Gastrocnemius muscle metabolites after 8 weeks of endurance treadmill training in adult male F344 rats

Six-month-old male Fischer 344 rats either ran on a treadmill five days a week for 8 weeks or served as sedentary controls. Training started at about 70% of each rat's VO2max and progressed to 50-minute sessions. Controls were placed on a stationary treadmill for the same schedule. Gastrocnemius muscle was powdered while frozen and profiled for anionic polar metabolites by ion-pair reversed-phase LC-MS in negative mode.

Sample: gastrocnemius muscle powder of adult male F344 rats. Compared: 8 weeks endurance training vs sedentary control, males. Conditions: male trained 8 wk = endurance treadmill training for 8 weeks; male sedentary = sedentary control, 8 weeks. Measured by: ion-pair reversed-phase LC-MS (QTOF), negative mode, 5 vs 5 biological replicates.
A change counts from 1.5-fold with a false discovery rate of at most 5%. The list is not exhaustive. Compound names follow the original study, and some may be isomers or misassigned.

Of 75 compounds compared, 1 was higher and 1 lower in “male trained 8 wk” than in “male sedentary”.

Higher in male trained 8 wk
UDP-glucose: 1.6-fold, 5/5 agree

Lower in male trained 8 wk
Erythrose 4-phosphate: 2.4-fold, 5/5 agree

Very few metabolites differ between trained and sedentary muscle. UDP-glucose is higher after training; it is the direct substrate of glycogen synthase, and endurance training increases muscle glycogen storage. Erythrose 4-phosphate, a pentose phosphate pathway intermediate, is lower.